srsf11 (Serine/arginine-rich splicing factor 11) in Danio rerio [Q803U8]

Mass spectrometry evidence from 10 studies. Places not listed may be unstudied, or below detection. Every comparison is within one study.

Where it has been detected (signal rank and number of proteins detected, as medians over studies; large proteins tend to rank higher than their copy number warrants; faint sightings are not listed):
- PAC2 cells; no. 320 of 6400 (1 study)
- larva; no. 1000 of 3700 (2 studies, 880 to 1200)
- testis; no. 590 of 1100 (1 study)
- larval trunk; no. 1400 of 5700 (1 study)
- sperm; no. 1400 of 4700 (1 study)
- eye; no. 1300 of 2700 (1 study)
- liver; no. 1800 of 5200 (1 study)
- embryo; no. 1100 of 1500 (1 study)
- atrium; no. 2300 of 5300 (1 study)
- ventricle; no. 2400 of 5000 (1 study)